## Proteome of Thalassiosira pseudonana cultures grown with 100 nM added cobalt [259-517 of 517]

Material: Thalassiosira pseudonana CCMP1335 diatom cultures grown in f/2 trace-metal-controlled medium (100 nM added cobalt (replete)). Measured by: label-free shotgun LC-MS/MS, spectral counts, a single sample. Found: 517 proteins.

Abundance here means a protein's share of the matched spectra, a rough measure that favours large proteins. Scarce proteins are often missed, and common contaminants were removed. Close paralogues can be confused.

{"gene": "rps2", "description": "Small ribosomal subunit protein uS2c", "share (ppm)": 1000}
{"gene": "THAPSDRAFT_8713", "description": "Uncharacterized protein", "share (ppm)": 1000}
{"gene": "THAPSDRAFT_43120", "description": "Thioredoxin domain-containing protein", "share (ppm)": 1000}
{"gene": "THAPSDRAFT_262849", "description": "Chromate transporter", "share (ppm)": 1000}
{"gene": "THAPSDRAFT_21261", "description": "Rubredoxin-like domain-containing protein", "share (ppm)": 1000}
{"gene": "THAPSDRAFT_261381", "description": "Canine-like rab-type small G protein", "share (ppm)": 1000}
{"gene": "THAPSDRAFT_1880", "description": "AMP-dependent synthetase/ligase domain-containing protein", "share (ppm)": 1000}
{"gene": "ief5", "description": "Eukaryotic translation initiation factor 5A", "share (ppm)": 1000}
{"gene": "THAPSDRAFT_25262", "description": "Uncharacterized protein", "share (ppm)": 1000}
{"gene": "THAPSDRAFT_25062", "description": "Uncharacterized protein", "share (ppm)": 1000}
{"gene": "THAPSDRAFT_31818", "description": "Mitochondriale tricarboxylate carrier protein", "share (ppm)": 1000}
{"gene": "PSA3", "description": "Proteasome subunit alpha type", "share (ppm)": 1000}
{"gene": "THAPSDRAFT_5967", "description": "Plastid lipid-associated protein/fibrillin conserved domain-containing protein", "share (ppm)": 1000}
{"gene": "NRT1", "description": "Nitrate/nitrite transporter", "share (ppm)": 1000}
{"gene": "THAPSDRAFT_38574", "description": "J domain-containing protein", "share (ppm)": 1000}
{"gene": "THAPS_23452", "description": "EF-hand domain-containing protein", "share (ppm)": 1000}
{"gene": "THAPSDRAFT_22220", "description": "Spondin domain-containing protein", "share (ppm)": 1000}
{"gene": "THAPSDRAFT_14140", "description": "Thioredoxin domain-containing protein", "share (ppm)": 1000}
{"gene": "THAPSDRAFT_21599", "description": "NADH dehydrogenase [ubiquinone] 1 alpha subcomplex subunit 12", "share (ppm)": 1000}
{"gene": "THAPSDRAFT_22650", "description": "Uncharacterized protein", "share (ppm)": 1000}
{"gene": "THAPSDRAFT_21544", "description": "Uncharacterized protein", "share (ppm)": 1000}
{"gene": "APM2", "description": "Clathrin adaptor complex subunit", "share (ppm)": 1000}
{"gene": "THAPS_263298", "description": "chitin synthase", "share (ppm)": 1000}
{"gene": "THAPSDRAFT_25182", "description": "Uncharacterized protein", "share (ppm)": 1000}
{"gene": "RPT5", "description": "26S proteasome ATPase regulatory subunit", "share (ppm)": 1000}
{"gene": "THAPSDRAFT_22596", "description": "Gamma carbonic anhydrase", "share (ppm)": 1000}
{"gene": "THAPSDRAFT_4536", "description": "Uncharacterized protein", "share (ppm)": 1000}
{"gene": "THAPSDRAFT_2356", "description": "Aquaporin", "share (ppm)": 1000}
{"gene": "RL9", "description": "RL9, ribosomal protein 9", "share (ppm)": 1000}
{"gene": "THAPSDRAFT_22583", "description": "Uncharacterized protein", "share (ppm)": 1000}
{"gene": "THAPSDRAFT_11731", "description": "Uncharacterized protein", "share (ppm)": 1000}
{"gene": "THAPSDRAFT_1909", "description": "Plant like protein", "share (ppm)": 1000}
{"gene": "THAPS_16746", "description": "Mitochondrial carrier protein", "share (ppm)": 1000}
{"gene": "THAPSDRAFT_20889", "description": "Amino acid transporter transmembrane domain-containing protein", "share (ppm)": 1000}
{"gene": "THAPSDRAFT_22547", "description": "Uncharacterized protein", "share (ppm)": 1000}
{"gene": "RS20", "description": "RS20, ribosomal protein 20 40S small ribosomal subunit", "share (ppm)": 1000}
{"gene": "THAPSDRAFT_267922", "description": "Proteasome subunit beta", "share (ppm)": 1000}
{"gene": "ASSY", "description": "Argininosuccinate synthase", "share (ppm)": 1000}
{"gene": "THAPSDRAFT_24710", "description": "Uncharacterized protein", "share (ppm)": 1000}
{"gene": "RS7", "description": "40S ribosomal protein S7", "share (ppm)": 1000}
{"gene": "atpB", "description": "ATP synthase subunit beta, chloroplastic", "share (ppm)": 1000}
{"gene": "RL23a", "description": "RL23a, ribosomal protein 23a 60S large ribosomal subunit", "share (ppm)": 1000}
{"gene": "RS19", "description": "Small ribosomal subunit protein eS19", "share (ppm)": 1000}
{"gene": "THAPSDRAFT_269704", "description": "Threonine synthase", "share (ppm)": 1000}
{"gene": "RPL1", "description": "60S ribosomal protein L10A", "share (ppm)": 1000}
{"gene": "THAPSDRAFT_11175", "description": "Mitofilin", "share (ppm)": 1000}
{"gene": "THAPSDRAFT_2770", "description": "PsbP C-terminal domain-containing protein", "share (ppm)": 1000}
{"gene": "COP2", "description": "Coatomer subunit beta", "share (ppm)": 1000}
{"gene": "THAPSDRAFT_270323", "description": "AAA+ ATPase domain-containing protein", "share (ppm)": 1000}
{"gene": "THAPSDRAFT_24887", "description": "Phosphoadenosine-phosphosulphate reductase", "share (ppm)": 1000}
{"gene": "THAPSDRAFT_1786", "description": "Diatom pyrenoid component 2 domain-containing protein", "share (ppm)": 1000}
{"gene": "THAPS_25387", "description": "Uncharacterized protein", "share (ppm)": 1000}
{"gene": "THAPSDRAFT_24769", "description": "Photosystem II Psb31 protein domain-containing protein", "share (ppm)": 1000}
{"gene": "THAPSDRAFT_3054", "description": "CobW C-terminal domain-containing protein", "share (ppm)": 1000}
{"gene": "PEPC2", "description": "phosphoenolpyruvate carboxylase", "share (ppm)": 1000}
{"gene": "THAPSDRAFT_28049", "description": "40S ribosomal protein S3", "share (ppm)": 1000}
{"gene": "tufA", "description": "Elongation factor Tu, chloroplastic", "share (ppm)": 1000}
{"gene": "RL11A", "description": "50S ribosomal protein L5, chloroplastic", "share (ppm)": 1000}
{"gene": "rbcS", "description": "Multifunctional fusion protein", "share (ppm)": 1000}
{"gene": "THAPSDRAFT_262575", "description": "Dihydroorotate dehydrogenase (fumarate)", "share (ppm)": 1000}
{"gene": "THAPSDRAFT_21258", "description": "AAA+ ATPase domain-containing protein", "share (ppm)": 1000}
{"gene": "cbbX", "description": "Rubisco expression protein", "share (ppm)": 1000}
{"gene": "THAPSDRAFT_21371", "description": "Spermidine synthase", "share (ppm)": 1000}
{"gene": "THAPSDRAFT_23829", "description": "PH domain-containing protein", "share (ppm)": 1000}
{"gene": "RL5", "description": "RL5, ribosomal protein 5, 60S large ribosomal subunit", "share (ppm)": 1000}
{"gene": "THAPSDRAFT_21676", "description": "DUF2252 domain-containing protein", "share (ppm)": 1000}
{"gene": "THAPSDRAFT_40156", "description": "ATP synthase gamma chain, chloroplastic", "share (ppm)": 1000}
{"gene": "THAPSDRAFT_24512", "description": "Uncharacterized protein", "share (ppm)": 1000}
{"gene": "THAPSDRAFT_25011", "description": "Uncharacterized protein", "share (ppm)": 800}
{"gene": "THAPSDRAFT_9880", "description": "SGNH hydrolase-type esterase domain-containing protein", "share (ppm)": 800}
{"gene": "THAPSDRAFT_22245", "description": "SPX domain-containing protein", "share (ppm)": 800}
{"gene": "RL17", "description": "RL17, ribosomal protein 17-like 60S large ribosomal subunit", "share (ppm)": 800}
{"gene": "THAPSDRAFT_928", "description": "Acyltransferase", "share (ppm)": 800}
{"gene": "THAPS_28998", "description": "Aldo-keto oxidoreductase", "share (ppm)": 800}
{"gene": "ANX1", "description": "Annexin", "share (ppm)": 800}
{"gene": "risp1", "description": "Cytochrome b-c1 complex subunit Rieske, mitochondrial", "share (ppm)": 800}
{"gene": "THAPSDRAFT_31011", "description": "Mitochondrial carrier protein", "share (ppm)": 800}
{"gene": "rpl4", "description": "Large ribosomal subunit protein uL4c", "share (ppm)": 800}
{"gene": "lhcA", "description": "Photosystem I light harvesting protein", "share (ppm)": 800}
{"gene": "THAPSDRAFT_29117", "description": "V-type h-ATPase subunit", "share (ppm)": 800}
{"gene": "GMD1", "description": "GDP-mannose 4,6-dehydratase", "share (ppm)": 800}
{"gene": "RS8", "description": "40S ribosomal protein S8", "share (ppm)": 800}
{"gene": "nad11", "description": "Complex I-75kD", "share (ppm)": 800}
{"gene": "RS25", "description": "40S ribosomal protein S25", "share (ppm)": 800}
{"gene": "THAPSDRAFT_10527", "description": "Clathrin light chain", "share (ppm)": 800}
{"gene": "THAPSDRAFT_21482", "description": "NADH-ubiquinone oxidoreductase 21kDa subunit N-terminal domain-containing protein", "share (ppm)": 800}
{"gene": "THAPSDRAFT_bd1757", "description": "DUF305 domain-containing protein", "share (ppm)": 800}
{"gene": "THAPSDRAFT_22994", "description": "Uncharacterized protein", "share (ppm)": 800}
{"gene": "THAPSDRAFT_24882", "description": "Uncharacterized protein", "share (ppm)": 800}
{"gene": "THAPSDRAFT_269908", "description": "Pyruvate carboxylase", "share (ppm)": 800}
{"gene": "Lhcr11", "description": "Fucoxanthin chlorophyll a/c light-harvesting protein", "share (ppm)": 800}
{"gene": "THAPSDRAFT_8409", "description": "Uncharacterized protein", "share (ppm)": 800}
{"gene": "THAPSDRAFT_22276", "description": "H/ACA ribonucleoprotein complex subunit", "share (ppm)": 800}
{"gene": "THAPSDRAFT_23918", "description": "Uncharacterized protein", "share (ppm)": 800}
{"gene": "THAPSDRAFT_23814", "description": "Probable serine protease inhibitor", "share (ppm)": 800}
{"gene": "THAPSDRAFT_19793", "description": "Histone H2A", "share (ppm)": 800}
{"gene": "THAPSDRAFT_38780", "description": "Uncharacterized protein", "share (ppm)": 800}
{"gene": "THAPSDRAFT_13877", "description": "C2 domain-containing protein", "share (ppm)": 800}
{"gene": "THAPSDRAFT_2799", "description": "Uncharacterized protein", "share (ppm)": 800}
{"gene": "THAPSDRAFT_31084", "description": "40S ribosomal protein S14", "share (ppm)": 800}
{"gene": "THAPSDRAFT_37083", "description": "DnaJ protein", "share (ppm)": 800}
{"gene": "dnaK", "description": "Chaperone protein dnaK", "share (ppm)": 800}
{"gene": "THAPSDRAFT_23142", "description": "Amino acid transporter transmembrane domain-containing protein", "share (ppm)": 800}
{"gene": "THAPSDRAFT_20731", "description": "Mitochondrial carrier protein", "share (ppm)": 800}
{"gene": "THAPS_23645", "description": "ubiquitinyl hydrolase 1", "share (ppm)": 800}
{"gene": "SIT2", "description": "Silicon transporter", "share (ppm)": 800}
{"gene": "THAPSDRAFT_9405", "description": "Cytochrome b561 bacterial/Ni-hydrogenase domain-containing protein", "share (ppm)": 800}
{"gene": "THAPSDRAFT_270240", "description": "Bicarbonate transporter-like transmembrane domain-containing protein", "share (ppm)": 800}
{"gene": "THAPSDRAFT_31226", "description": "Transporter", "share (ppm)": 800}
{"gene": "THAPSDRAFT_25047", "description": "Uncharacterized protein", "share (ppm)": 800}
{"gene": "THAPSDRAFT_21726", "description": "Uncharacterized protein", "share (ppm)": 800}
{"gene": "THAPSDRAFT_25744", "description": "Uncharacterized protein", "share (ppm)": 800}
{"gene": "THAPSDRAFT_bd1766", "description": "Limiting CO2-inducible protein B/C beta carbonyic anhydrase domain-containing protein", "share (ppm)": 800}
{"gene": "THAPSDRAFT_22820", "description": "Choline transporter-like protein", "share (ppm)": 800}
{"gene": "THAPSDRAFT_29850", "description": "NADH dehydrogenase [ubiquinone] flavoprotein 1, mitochondrial", "share (ppm)": 800}
{"gene": "THAPSDRAFT_4270", "description": "Phospholipid scramblase", "share (ppm)": 800}
{"gene": "TPI2", "description": "Triosephosphate isomerase", "share (ppm)": 800}
{"gene": "THAPSDRAFT_6139", "description": "Uncharacterized protein", "share (ppm)": 800}
{"gene": "THAPS_6979", "description": "DJ-1/PfpI domain-containing protein", "share (ppm)": 800}
{"gene": "THAPSDRAFT_32459", "description": "Uncharacterized protein", "share (ppm)": 800}
{"gene": "APA1", "description": "Alpha subunit of tetrameric clathrin adaptor complex AP1", "share (ppm)": 800}
{"gene": "THAPSDRAFT_5456", "description": "Uncharacterized protein", "share (ppm)": 800}
{"gene": "THAPSDRAFT_3448", "description": "guanylate kinase", "share (ppm)": 800}
{"gene": "RL27A", "description": "RL17A, ribosomal protein 27A 60S large ribosomal subunit", "share (ppm)": 800}
{"gene": "THAPSDRAFT_4783", "description": "CENP-V/GFA domain-containing protein", "share (ppm)": 800}
{"gene": "THAPSDRAFT_38672", "description": "Uncharacterized protein", "share (ppm)": 800}
{"gene": "THAPSDRAFT_269714", "description": "ATP sulfurylase", "share (ppm)": 800}
{"gene": "THAPSDRAFT_25687", "description": "Nucleoprotein TPR/MLP1-2 domain-containing protein", "share (ppm)": 800}
{"gene": "RPT4", "description": "26S proteasome ATPase regulatory subunit", "share (ppm)": 800}
{"gene": "THAPSDRAFT_bd937", "description": "Chalcone isomerase domain-containing protein", "share (ppm)": 800}
{"gene": "RL12", "description": "RL12, ribosomal protein 11 60S large ribosomal subunit", "share (ppm)": 800}
{"gene": "THAPSDRAFT_9795", "description": "Uncharacterized protein", "share (ppm)": 800}
{"gene": "THAPSDRAFT_22766", "description": "Heat shock protein Hsp90", "share (ppm)": 800}
{"gene": "RL6", "description": "60S ribosomal protein L6", "share (ppm)": 800}
{"gene": "THAPSDRAFT_31516", "description": "Nucleolar protein 56", "share (ppm)": 800}
{"gene": "THAPSDRAFT_5851", "description": "Galactose oxidase", "share (ppm)": 800}
{"gene": "THAPSDRAFT_25171", "description": "DUF1517 domain-containing protein", "share (ppm)": 800}
{"gene": "RPT1", "description": "26S proteasome regulatory ATPase subunit", "share (ppm)": 800}
{"gene": "THAPSDRAFT_23782", "description": "Major facilitator superfamily (MFS) profile domain-containing protein", "share (ppm)": 800}
{"gene": "RL22", "description": "Large ribosomal subunit protein eL22", "share (ppm)": 800}
{"gene": "THAPSDRAFT_bd258", "description": "Uncharacterized protein", "share (ppm)": 800}
{"gene": "THAPSDRAFT_4516", "description": "Uncharacterized protein", "share (ppm)": 800}
{"gene": "RL32", "description": "RL32, ribosomal protein 32 60S large ribosomal subunit", "share (ppm)": 800}
{"gene": "THAPSDRAFT_1833", "description": "Uncharacterized protein", "share (ppm)": 800}
{"gene": "THAPSDRAFT_8058", "description": "EF-hand domain-containing protein", "share (ppm)": 600}
{"gene": "THAPSDRAFT_5394", "description": "Uncharacterized protein", "share (ppm)": 600}
{"gene": "THAPSDRAFT_23908", "description": "CNNM transmembrane domain-containing protein", "share (ppm)": 600}
{"gene": "THAPSDRAFT_268248", "description": "Uncharacterized protein", "share (ppm)": 600}
{"gene": "THAPSDRAFT_22349", "description": "Uncharacterized protein", "share (ppm)": 600}
{"gene": "THAPSDRAFT_33701", "description": "DUF4079 domain-containing protein", "share (ppm)": 600}
{"gene": "THAPSDRAFT_33780", "description": "Ubiquitin-like domain-containing protein", "share (ppm)": 600}
{"gene": "THAPS_35523", "description": "Isocitrate lyase", "share (ppm)": 600}
{"gene": "THAPSDRAFT_20567", "description": "Mechanosensitive ion channel MscS domain-containing protein", "share (ppm)": 600}
{"gene": "THAPSDRAFT_1954", "description": "Uncharacterized protein", "share (ppm)": 600}
{"gene": "THAPSDRAFT_26702", "description": "Phospholipid-transporting ATPase", "share (ppm)": 600}
{"gene": "THAPSDRAFT_24555", "description": "Glycerophosphocholine acyltransferase 1", "share (ppm)": 600}
{"gene": "THAPS_6781", "description": "very-long-chain (3R)-3-hydroxyacyl-CoA dehydratase", "share (ppm)": 600}
{"gene": "THAPS_264492", "description": "Peptidase C1A papain C-terminal domain-containing protein", "share (ppm)": 600}
{"gene": "THAPSDRAFT_1953", "description": "Uncharacterized protein", "share (ppm)": 600}
{"gene": "THAPSDRAFT_8426", "description": "Mitochondrial carrier protein", "share (ppm)": 600}
{"gene": "THAPS_23507", "description": "Guanylate kinase-like domain-containing protein", "share (ppm)": 600}
{"gene": "PDHA1", "description": "pyruvate dehydrogenase (acetyl-transferring)", "share (ppm)": 600}
{"gene": "VAT2", "description": "H(+)-transporting two-sector ATPase", "share (ppm)": 600}
{"gene": "THAPSDRAFT_24338", "description": "DUF393 domain-containing protein", "share (ppm)": 600}
{"gene": "THAPSDRAFT_24145", "description": "Fungal lipase-like domain-containing protein", "share (ppm)": 600}
{"gene": "HSP70_1", "description": "Heat shock protein belonging to the HSP70 family", "share (ppm)": 600}
{"gene": "THAPSDRAFT_264164", "description": "Tom40-like protein", "share (ppm)": 600}
{"gene": "THAPSDRAFT_24880", "description": "Uncharacterized protein", "share (ppm)": 600}
{"gene": "THAPSDRAFT_264891", "description": "Glucosylceramidase", "share (ppm)": 600}
{"gene": "THAPSDRAFT_24738", "description": "Uncharacterized protein", "share (ppm)": 600}
{"gene": "THAPSDRAFT_7678", "description": "Uncharacterized protein", "share (ppm)": 600}
{"gene": "THAPSDRAFT_33330", "description": "Dolichol-phosphate mannosyltransferase subunit 1", "share (ppm)": 600}
{"gene": "THAPSDRAFT_268544", "description": "Probable glactonolatone dehydrogenase", "share (ppm)": 600}
{"gene": "THAPSDRAFT_2435", "description": "Uncharacterized protein", "share (ppm)": 600}
{"gene": "THAPSDRAFT_260925", "description": "CMP/dCMP-type deaminase domain-containing protein", "share (ppm)": 600}
{"gene": "THAPSDRAFT_20807", "description": "Uncharacterized protein", "share (ppm)": 600}
{"gene": "rps20", "description": "Small ribosomal subunit protein bS20c", "share (ppm)": 600}
{"gene": "H3-2", "description": "Histone H3", "share (ppm)": 600}
{"gene": "THAPSDRAFT_55", "description": "EamA domain-containing protein", "share (ppm)": 600}
{"gene": "THAPSDRAFT_268610", "description": "Transmembrane 9 superfamily member", "share (ppm)": 600}
{"gene": "THAPSDRAFT_27208", "description": "Uncharacterized protein", "share (ppm)": 600}
{"gene": "THAPSDRAFT_21306", "description": "Cytochrome c-552/DMSO reductase-like haem-binding domain-containing protein", "share (ppm)": 600}
{"gene": "THAPS_263321", "description": "AB hydrolase-1 domain-containing protein", "share (ppm)": 600}
{"gene": "THAPSDRAFT_3564", "description": "THH1/TOM1/TOM3 domain-containing protein", "share (ppm)": 600}
{"gene": "THAPSDRAFT_42867", "description": "Cytochrome c1", "share (ppm)": 600}
{"gene": "THAPSDRAFT_21749", "description": "Uncharacterized protein", "share (ppm)": 600}
{"gene": "THAPSDRAFT_21327", "description": "Transmembrane protein", "share (ppm)": 600}
{"gene": "THAPSDRAFT_976", "description": "Uncharacterized protein", "share (ppm)": 600}
{"gene": "THAPSDRAFT_27986", "description": "LMBR1-like membrane protein", "share (ppm)": 600}
{"gene": "PNP1", "description": "purine-nucleoside phosphorylase", "share (ppm)": 600}
{"gene": "THAPSDRAFT_18503", "description": "Thioredoxin domain-containing protein", "share (ppm)": 600}
{"gene": "THAPSDRAFT_4700", "description": "Uncharacterized protein", "share (ppm)": 600}
{"gene": "THAPSDRAFT_11103", "description": "t-SNARE coiled-coil homology domain-containing protein", "share (ppm)": 600}
{"gene": "THAPSDRAFT_25897", "description": "SD-repeat containing protein B domain-containing protein", "share (ppm)": 600}
{"gene": "THAPSDRAFT_264421", "description": "ABC transporter protein", "share (ppm)": 600}
{"gene": "THAPSDRAFT_263781", "description": "Sulfate transporter", "share (ppm)": 600}
{"gene": "THAPS_23616", "description": "PA domain-containing protein", "share (ppm)": 600}
{"gene": "THAPSDRAFT_23931", "description": "Methyltransferase type 11 domain-containing protein", "share (ppm)": 600}
{"gene": "THAPSDRAFT_4774", "description": "Cytochrome b5 heme-binding domain-containing protein", "share (ppm)": 600}
{"gene": "THAPS_269942", "description": "Serine hydroxymethyltransferase", "share (ppm)": 600}
{"gene": "PYK1", "description": "Pyruvate kinase", "share (ppm)": 600}
{"gene": "THAPSDRAFT_23228", "description": "Ketol-acid reductoisomerase, chloroplastic", "share (ppm)": 600}
{"gene": "THAPSDRAFT_bd1821", "description": "SCP domain-containing protein", "share (ppm)": 600}
{"gene": "THAPSDRAFT_23808", "description": "Uncharacterized protein", "share (ppm)": 600}
{"gene": "RL13e", "description": "60S ribosomal protein L13", "share (ppm)": 600}
{"gene": "RSP1", "description": "Small ribosomal subunit protein uS2", "share (ppm)": 600}
{"gene": "THAPSDRAFT_42475", "description": "Succinate dehydrogenase [ubiquinone] flavoprotein subunit, mitochondrial", "share (ppm)": 600}
{"gene": "THAPSDRAFT_24346", "description": "Uncharacterized protein", "share (ppm)": 600}
{"gene": "Ppx1", "description": "Protoporphyrinogen oxidase", "share (ppm)": 600}
{"gene": "THAPSDRAFT_36837", "description": "ABC transporter multi-drug efflux transporter-like protein", "share (ppm)": 600}
{"gene": "THAPSDRAFT_26293", "description": "Malate synthase", "share (ppm)": 600}
{"gene": "THAPSDRAFT_6203", "description": "Uncharacterized protein", "share (ppm)": 600}
{"gene": "THAPSDRAFT_20940", "description": "protochlorophyllide reductase", "share (ppm)": 600}
{"gene": "THAPSDRAFT_6483", "description": "DUF2061 domain-containing protein", "share (ppm)": 600}
{"gene": "THAPS_263200", "description": "monogalactosyldiacylglycerol synthase", "share (ppm)": 600}
{"gene": "THAPSDRAFT_268766", "description": "ABC transporter", "share (ppm)": 600}
{"gene": "THAPSDRAFT_2946", "description": "UMP-CMP kinase", "share (ppm)": 600}
{"gene": "THAPSDRAFT_23685", "description": "WSC domain-containing protein", "share (ppm)": 600}
{"gene": "THAPSDRAFT_21414", "description": "Uncharacterized protein", "share (ppm)": 600}
{"gene": "THAPSDRAFT_2311", "description": "Uncharacterized protein", "share (ppm)": 600}
{"gene": "PGAM2", "description": "Phosphoglycerate mutase", "share (ppm)": 600}
{"gene": "THAPS_23416", "description": "SCP domain-containing protein", "share (ppm)": 600}
{"gene": "THAPSDRAFT_261275", "description": "Uncharacterized protein", "share (ppm)": 600}
{"gene": "THAPSDRAFT_268761", "description": "L domain-like protein", "share (ppm)": 600}
{"gene": "LPD", "description": "Dihydrolipoyl dehydrogenase", "share (ppm)": 600}
{"gene": "THAPS_269232", "description": "EF containing protein", "share (ppm)": 600}
{"gene": "FCP_1", "description": "Uncharacterized protein", "share (ppm)": 600}
{"gene": "THAPSDRAFT_25787", "description": "NAD(P)-binding domain-containing protein", "share (ppm)": 600}
{"gene": "THAPSDRAFT_547", "description": "Dihydrolipoamide acetyltransferase component of pyruvate dehydrogenase complex", "share (ppm)": 600}
{"gene": "groEL", "description": "Chaperonin GroEL, chloroplastic", "share (ppm)": 600}
{"gene": "PFK2", "description": "Pyrophosphate--fructose 6-phosphate 1-phosphotransferase", "share (ppm)": 600}
{"gene": "RS23", "description": "RS23, ribosomal protein 23 40S small ribosomal subunit", "share (ppm)": 600}
{"gene": "THAPSDRAFT_5098", "description": "Uncharacterized protein", "share (ppm)": 600}
{"gene": "THAPSDRAFT_22180", "description": "Uncharacterized protein", "share (ppm)": 600}
{"gene": "THAPSDRAFT_4168", "description": "Uncharacterized protein", "share (ppm)": 600}
{"gene": "THAPSDRAFT_4382", "description": "Thylakoid membrane protein", "share (ppm)": 600}
{"gene": "THAPSDRAFT_20823", "description": "ethanolamine-phosphate cytidylyltransferase", "share (ppm)": 600}
{"gene": "NDK3", "description": "Nucleoside diphosphate kinase", "share (ppm)": 600}
{"gene": "THAPSDRAFT_12983", "description": "cGMP-dependent protein kinase", "share (ppm)": 600}
{"gene": "THAPS_7256", "description": "DUF7495 domain-containing protein", "share (ppm)": 600}
{"gene": "RK28", "description": "RK28, ribosomal protein 28, 50S large ribosomal subunit, chloroplast", "share (ppm)": 600}
{"gene": "RPT6", "description": "26S proteasome ATPase regulatory subunit 6", "share (ppm)": 600}
{"gene": "THAPSDRAFT_23697", "description": "J domain-containing protein", "share (ppm)": 600}
{"gene": "THAPSDRAFT_29861", "description": "glutamate synthase (ferredoxin)", "share (ppm)": 600}
{"gene": "THAPS_269937", "description": "Aminopeptidase", "share (ppm)": 600}
{"gene": "THAPSDRAFT_270321", "description": "3-oxoacyl-[acyl-carrier-protein] reductase", "share (ppm)": 600}
{"gene": "THAPSDRAFT_34125", "description": "Delta carbonic anhydrase", "share (ppm)": 600}
{"gene": "THAPSDRAFT_34810", "description": "Calreticulin-like protein", "share (ppm)": 600}
{"gene": "THAPSDRAFT_270288", "description": "fructose-bisphosphate aldolase", "share (ppm)": 600}
{"gene": "SCS1", "description": "Succinate--CoA ligase", "share (ppm)": 600}
{"gene": "THAPSDRAFT_32503", "description": "Letm1 RBD domain-containing protein", "share (ppm)": 600}
{"gene": "RPN3", "description": "26S proteasome regulatory subunit 3", "share (ppm)": 600}
{"gene": "THAPSDRAFT_24965", "description": "Uncharacterized protein", "share (ppm)": 600}
{"gene": "THAPSDRAFT_262032", "description": "Uncharacterized protein", "share (ppm)": 600}
{"gene": "RPN2", "description": "26S proteasome regulatory subunit Rpn2 26S subunit, non-atpase", "share (ppm)": 600}
{"gene": "THAPSDRAFT_25713", "description": "Uncharacterized protein", "share (ppm)": 600}
{"gene": "THAPSDRAFT_6089", "description": "Uncharacterized protein", "share (ppm)": 600}
{"gene": "THAPSDRAFT_25692", "description": "Uncharacterized protein", "share (ppm)": 600}
{"gene": "SUOX", "description": "Cytochrome b5 heme-binding domain-containing protein", "share (ppm)": 600}